## RCN2 – Reticulocalbin-3, Macaca mulatta [A0A1D5QPK9]

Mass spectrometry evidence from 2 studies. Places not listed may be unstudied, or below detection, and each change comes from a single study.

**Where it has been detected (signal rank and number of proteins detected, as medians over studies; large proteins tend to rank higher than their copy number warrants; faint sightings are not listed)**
  hypothalamus — no. 1300 of 6100 (1 study)
  pituitary gland — no. 1700 of 7200 (1 study)
  supramarginal gyrus — no. 1700 of 6200 (1 study)
  fallopian tube — no. 1900 of 6400 (1 study)
  frontal pole — no. 1800 of 6000 (1 study)
  femoral artery — no. 1400 of 3500 (1 study)
  spleen — no. 2100 of 6400 (1 study)
  seminal plasma — no. 1100 of 1600 (1 study)
  stomach — no. 2400 of 6600 (1 study)
  superior temporal gyrus — no. 2600 of 6000 (1 study)
  carotid artery — no. 2400 of 4500 (1 study)
  thyroid gland — no. 2500 of 5000 (1 study)
  uterus — no. 2500 of 4800 (1 study)
  duodenum — no. 2800 of 5900 (1 study)
  pancreas — no. 3200 of 5300 (1 study)